== Mus musculus Saxo2, Stabilizer of axonemal microtubules 2 ==

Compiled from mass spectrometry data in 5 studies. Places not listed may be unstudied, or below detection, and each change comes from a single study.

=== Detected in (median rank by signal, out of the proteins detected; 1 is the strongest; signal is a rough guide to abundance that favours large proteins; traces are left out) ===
* alveolar type 2 cells: no. 2200 of 3700 (1 study)
* lung: no. 4000 of 8000 (2 studies, 3900 to 4100)
* ovary: no. 3900 of 5900 (1 study)
* forebrain: no. 4800 of 7600 (1 study)